**Mcm3 DNA replication licensing factor MCM3 in Mus musculus [P25206] (entries 1 to 220 of 441)**

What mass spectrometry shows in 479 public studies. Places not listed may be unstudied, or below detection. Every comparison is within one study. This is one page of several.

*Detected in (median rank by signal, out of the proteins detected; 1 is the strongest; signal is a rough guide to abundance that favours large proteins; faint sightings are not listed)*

- bone marrow pro/pre-B cells — no. 48 of 4200 (1 study)
- spermatocytes — no. 64 of 7000 (1 study)
- MH22a cells — no. 63 of 6300 (1 study)
- spermatogonia — no. 70 of 5900 (2 studies, 70 to 71)
- activated CD4+ T cells — no. 67 of 4600 (2 studies, 62 to 72)
- blood progenitor cells — no. 99 of 8300 (1 study)
- Hoxb8-FL cells — no. 56 of 2600 (1 study)
- preMegE bone marrow progenitors — no. 96 of 4200 (1 study)
- retinal progenitor cells — no. 110 of 4700 (1 study)
- neocortex — no. 120 of 5100 (1 study)
- T-cell blasts — no. 110 of 4100 (1 study)
- lymph node T cells — no. 150 of 7000 (1 study)
- MutuDC cells — no. 150 of 6400 (1 study)
- Th2 cells — no. 170 of 7200 (2 studies, 52 to 290)
- bone marrow inflammatory monocytes — no. 170 of 6700 (1 study)
- LLC cells — no. 150 of 5500 (1 study)
- preCFU-E bone marrow progenitors — no. 140 of 4400 (1 study)
- LSK hematopoietic stem and progenitor cells — no. 82 of 1500 (1 study)
- gastruloids — no. 160 of 5000 (1 study)
- ML-1 cells — no. 190 of 7000 (1 study)
- anterior presomitic mesoderm — no. 190 of 7500 (1 study)
- head — no. 170 of 5800 (1 study)
- somites — no. 200 of 7500 (1 study)
- cytotoxic T cells — no. 190 of 6600 (5 studies, 180 to 210)
- activated splenocytes — no. 160 of 5000 (1 study)
- posterior presomitic mesoderm — no. 200 of 7400 (1 study)
- Ba/F3 cells — no. 170 of 4900 (3 studies, 140 to 300)
- B16 cells — no. 180 of 5600 (1 study)
- B16-F10 cells — no. 210 of 7400 (1 study)
- AML cells — no. 200 of 5600 (1 study)
- induced regulatory T cells — no. 160 of 3800 (1 study)
- KPK cells — no. 170 of 3700 (1 study)
- embryonic stem cells — no. 200 of 4900 (26 studies, middle half 130 to 260)
- NSC-34 cells — no. 240 of 6300 (1 study)
- pluripotent stem cells — no. 260 of 7000 (1 study)
- fetal liver HSPCs — no. 190 of 3800 (1 study)
- hematopoietic stem cells — no. 120 of 1500 (3 studies, 56 to 420)
- mIMCD-3 cells — no. 220 of 5100 (2 studies, 130 to 310)
- lineage-negative bone marrow cells — no. 200 of 4000 (1 study)
- thymus — no. 290 of 7800 (3 studies, 73 to 490)
- neural progenitor cells — no. 160 of 2400 (3 studies, 91 to 400)
- lung tumor — no. 240 of 5000 (2 studies, 81 to 400)
- Pfa1 cells — no. 220 of 4100 (1 study)
- N9 microglia — no. 280 of 6300 (1 study)
- CD8+ T cells — no. 280 of 6500 (15 studies, middle half 200 to 460)
- CLU177 cells — no. 230 of 4100 (1 study)
- CGR8 cells — no. 280 of 6000 (1 study)
- muscle satellite cells — no. 200 of 2700 (1 study)
- pre-B cells — no. 210 of 3000 (2 studies, 170 to 250)
- leukemia stem cells — no. 300 of 6100 (2 studies, 170 to 430)
- kidney medullary cells — no. 260 of 4200 (1 study)
- embryo head — no. 360 of 7400 (1 study)
- KP-1 cells — no. 250 of 3600 (1 study)
- embryonic cerebral cortex — no. 340 of 6200 (2 studies, 280 to 410)
- hematopoietic progenitor cells — no. 360 of 6600 (1 study)
- T cells — no. 320 of 5100 (4 studies, 96 to 400)
- activated B cells — no. 400 of 7800 (2 studies, 220 to 590)
- MEF cells — no. 330 of 5100 (1 study)
- iKras PDAC cells — no. 330 of 5100 (1 study)
- activated T cells — no. 220 of 2300 (1 study)
- spinal cord neural stem cells — no. 370 of 5400 (1 study)
- tail tendon — no. 250 of 2300 (1 study)
- CT26 cells — no. 250 of 2100 (1 study)
- bone marrow monocytes — no. 350 of 4100 (1 study)
- MPC3 cells — no. 270 of 2500 (1 study)
- bEnd.3 cells — no. 400 of 5300 (2 studies, 390 to 410)
- neuroblastoma tumor — no. 510 of 8200 (2 studies, 480 to 530)
- AML12 cells — no. 360 of 4100 (3 studies, 290 to 520)
- CD4+ T cells — no. 440 of 6100 (9 studies, middle half 340 to 680)
- J774A.1 cells — no. 320 of 3200 (2 studies, 270 to 380)
- femur — no. 450 of 6200 (1 study)
- muscle stem cells — no. 480 of 6900 (1 study)
- GT1-7 cells — no. 350 of 3700 (1 study)
- bone marrow neutrophils — no. 350 of 3700 (4 studies, 290 to 1500)
- neural stem cells — no. 350 of 3600 (4 studies, 140 to 510)
- NCU10K cells — no. 360 of 3600 (1 study)
- naive CD8+ T cells — no. 410 of 4700 (2 studies, 300 to 520)
- Hoxb8 progenitor cells — no. 420 of 4800 (1 study)
- fibroblasts — no. 490 of 6400 (2 studies, 200 to 790)
- forearm bone — no. 500 of 6400 (1 study)
- γδT17 cells — no. 490 of 6100 (1 study)
- pelvis — no. 490 of 6100 (1 study)
- cancer-associated fibroblasts — no. 460 of 5500 (1 study)
- E0771 cells — no. 490 of 6000 (1 study)
- spleen B cells — no. 490 of 5900 (2 studies, 470 to 520)
- lung adenocarcinoma cells — no. 480 of 5500 (1 study)
- blastocyst — no. 420 of 4200 (5 studies, 350 to 600)
- pancreatic epithelial cells — no. 480 of 5400 (1 study)
- calvaria — no. 440 of 4600 (1 study)
- MIN6 cells — no. 500 of 5600 (2 studies, 160 to 830)
- NIH-3T3 cells — no. 440 of 4300 (9 studies, middle half 410 to 470)
- LM3 cells — no. 510 of 5800 (1 study)
- blood basophils — no. 410 of 3700 (1 study)
- intestinal organoids — no. 460 of 4600 (3 studies, 450 to 570)
- spleen T cells — no. 410 of 3300 (1 study)
- embryonic fibroblasts — no. 520 of 5000 (25 studies, middle half 300 to 850)
- RAW264.7 cells — no. 530 of 5100 (4 studies, 140 to 690)
- bone marrow — no. 510 of 4400 (4 studies, 450 to 570)
- bone marrow stromal cells — no. 220 of 800 (1 study)
- embryo — no. 560 of 5400 (2 studies, 170 to 960)
- lung tumor-derived cells — no. 330 of 1800 (1 study)
- primary myoblasts — no. 550 of 5000 (2 studies, 440 to 660)
- BMA3.1A7 cells — no. 600 of 5500 (1 study)
- C2C12 cells — no. 650 of 6100 (2 studies, 550 to 740)
- Pfa1 embryonic fibroblasts — no. 360 of 1900 (1 study)
- colon crypt stem cells — no. 340 of 1600 (1 study)
- natural killer cells — no. 570 of 4600 (2 studies, 550 to 590)
- intestinal crypts — no. 530 of 3800 (2 studies, 410 to 650)
- Neuro-2a cells — no. 630 of 5200 (4 studies, 410 to 1000)
- pancreatic cancer organoids — no. 630 of 5100 (1 study)
- bone marrow-derived macrophages — no. 650 of 5100 (11 studies, middle half 560 to 1300)
- cortical thymic epithelial cells — no. 510 of 2900 (1 study)
- hepatoma cells — no. 900 of 8600 (1 study)
- naive CD4+ T cells — no. 580 of 3500 (4 studies, 270 to 900)
- back skin — no. 600 of 3600 (1 study)
- colon epithelium (Mus musculus with Citrobacter rodentium) — no. 810 of 6300 (1 study)
- cardiac outflow tract — no. 800 of 6200 (1 study)
- cortical cultures (Mus musculus with Human alphaherpesvirus 1) — no. 650 of 4100 (1 study)
- Hoxb8-derived neutrophils — no. 650 of 3900 (1 study)
- dendritic cells — no. 250 of 560 (1 study)
- mini-oocytes — no. 820 of 6000 (1 study)
- Y1 cells — no. 620 of 3400 (1 study)
- cortical projection neurons — no. 410 of 1400 (1 study)
- BV-2 cells — no. 850 of 6000 (5 studies, 490 to 1200)
- TtT/GF cells — no. 480 of 2000 (1 study)
- spleen — no. 870 of 6300 (12 studies, middle half 440 to 1100)
- skin fibroblasts — no. 810 of 5400 (1 study)
- small cell lung cancer cells — no. 840 of 5700 (1 study)
- preosteoclasts — no. 830 of 5600 (1 study)
- ovary — no. 930 of 6900 (2 studies, 870 to 990)
- small intestine — no. 890 of 6000 (2 studies, 510 to 1300)
- cortical neurons (Mus musculus with West Nile virus) — no. 800 of 4800 (1 study)
- Th17 cells — no. 780 of 4600 (2 studies, 320 to 1200)
- immortalized bone marrow-derived macrophages — no. 780 of 4400 (5 studies, 350 to 1800)
- immortalized macrophages — no. 700 of 3400 (2 studies, 420 to 970)
- RAW264.7 cells (Mus musculus with Streptococcus suis) — no. 640 of 2800 (1 study)
- splenic CD4+ T cells — no. 500 of 1700 (1 study)
- monocytic MDSCs — no. 520 of 1900 (1 study)
- hepatocellular carcinoma tumor — no. 410 of 1100 (1 study)
- morula — no. 620 of 2400 (4 studies, 560 to 960)
- peritoneal mast cells — no. 860 of 4700 (1 study)
- cortical neurons — no. 940 of 5500 (7 studies, 460 to 4400)
- IMG microglial cells — no. 1100 of 7700 (2 studies, 1000 to 1200)
- late 2-cell embryo — no. 940 of 5200 (2 studies, 890 to 980)
- spinal cord stem cell cultures — no. 910 of 4900 (1 study)
- Hepa 1-6 cells — no. 1000 of 6100 (2 studies, 660 to 1400)
- oocytes — no. 800 of 3600 (4 studies, 320 to 1400)
- round spermatids — no. 1100 of 6100 (2 studies, 760 to 1400)
- B cells — no. 1100 of 6000 (3 studies, 110 to 1300)
- colon (Mus musculus with Citrobacter rodentium) — no. 950 of 4700 (1 study)
- forepaw — no. 820 of 3500 (1 study)
- tenocytes — no. 1100 of 6200 (1 study)
- J774A.1 cells (Mus musculus with Mycobacterium smegmatis) — no. 290 of 430 (1 study)
- late 1-cell embryo — no. 1000 of 5200 (2 studies, 990 to 1000)
- macrophages — no. 1000 of 5500 (2 studies, 350 to 1700)
- ileum — no. 1100 of 6100 (1 study)
- lung neutrophils — no. 900 of 4000 (2 studies, 780 to 1000)
- colon absorptive progenitor cells — no. 580 of 1600 (1 study)
- cortical cultures — no. 740 of 2700 (2 studies, 370 to 1100)
- pancreatic cancer cells — no. 1200 of 7100 (1 study)
- full-grown oocytes — no. 890 of 3800 (2 studies, 760 to 1000)
- inhibitory forebrain neurons — no. 890 of 3800 (1 study)
- mast cells — no. 1200 of 6600 (1 study)
- MII oocytes — no. 1100 of 5200 (3 studies)
- colon epithelial cells — no. 1100 of 5800 (4 studies, 350 to 2500)
- dorsal root ganglion macrophages — no. 670 of 1900 (1 study)
- testis — no. 1200 of 5500 (8 studies, middle half 640 to 1800)
- germinal vesicle oocytes — no. 950 of 3800 (2 studies, 910 to 990)
- cortical astrocytes — no. 1300 of 6500 (1 study)
- jejunum — no. 1200 of 5400 (3 studies, 910 to 2200)
- 8-cell embryo — no. 730 of 1900 (4 studies, 610 to 790)
- mammary tumor cells — no. 910 of 2800 (2 studies, 330 to 1500)
- distal colon — no. 1400 of 6000 (1 study)
- paw skin — no. 1500 of 6900 (2 studies, 1200 to 1800)
- colon enterocytes — no. 710 of 1500 (1 study)
- spinal cord macrophages — no. 1700 of 8400 (1 study)
- cardiac endothelial cells — no. 860 of 2100 (1 study)
- proximal colon — no. 1500 of 5900 (1 study)
- intestine — no. 1500 of 6000 (4 studies, 620 to 2300)
- colon tuft cells — no. 550 of 830 (1 study)
- 4-cell embryo — no. 800 of 1700 (4 studies, 610 to 1100)
- osteoclasts — no. 1200 of 3400 (1 study)
- 3T3-L1 adipocytes — no. 1100 of 3000 (1 study)
- synovial fluid cells — no. 1100 of 3100 (1 study)
- liver endothelial cells — no. 1300 of 4100 (1 study)
- alveolar macrophages — no. 1300 of 4000 (1 study)
- orthotopic ovarian tumor — no. 630 of 930 (1 study)
- marginal zone B cells — no. 1400 of 4900 (1 study)
- splenic marginal zone B cells — no. 1500 of 4900 (1 study)
- C2C12 myoblasts — no. 860 of 1700 (1 study)
- 1-cell embryo — no. 940 of 2000 (2 studies, 820 to 1100)
- metaphase II oocytes — no. 860 of 1600 (1 study)
- 2-cell embryo — no. 920 of 1800 (2 studies, 880 to 950)
- RIL-175 cells — no. 950 of 1900 (1 study)
- lens — no. 1200 of 3100 (2 studies, 1000 to 1400)
- colon secretory progenitor cells — no. 750 of 1100 (1 study)
- C2C12 myotubes — no. 1600 of 5400 (2 studies, 1100 to 2200)
- cornea — no. 750 of 1100 (1 study)
- peritoneal exudate cells — no. 1600 of 4700 (1 study)
- granulosa cells — no. 1300 of 3200 (1 study)
- blood myeloid cells — no. 1800 of 6000 (1 study)
- pericytes — no. 1700 of 5000 (1 study)
- Hoxb8-derived macrophages — no. 1700 of 5100 (2 studies, 1400 to 2000)
- colon — no. 1500 of 3700 (10 studies, middle half 1400 to 1500)
- EpH4 cells — no. 1000 of 1800 (1 study)
- large intestine — no. 2200 of 7300 (1 study)
- intestinal epithelial cells — no. 2200 of 7300 (1 study)
- kidney — no. 2000 of 5900 (6 studies, 870 to 6900)
- liver sinusoidal endothelial cells — no. 2100 of 6500 (1 study)
- bone marrow-derived dendritic cells — no. 1400 of 2900 (2 studies, 1200 to 1600)
- diaphragm — no. 2100 of 6100 (1 study)
- oocytes and preimplantation embryos — no. 1400 of 2600 (1 study)
- Paneth cells — no. 1800 of 4600 (1 study)
- gastric epithelial cells — no. 1900 of 4400 (1 study)
- reticulocytes — no. 1400 of 2500 (1 study)
- Paneth cells (Mus musculus with Salmonella enterica) — no. 2000 of 4600 (1 study)
- lymph node fibroblastic reticular cells — no. 1600 of 2800 (1 study)
- small intestine epithelium — no. 2000 of 4200 (2 studies, 1500 to 2500)
- bone marrow-derived dendritic cells (Mus musculus with Murine coronavirus) — no. 1600 of 2600 (1 study)
- calvarial osteoblasts — no. 2200 of 4800 (1 study)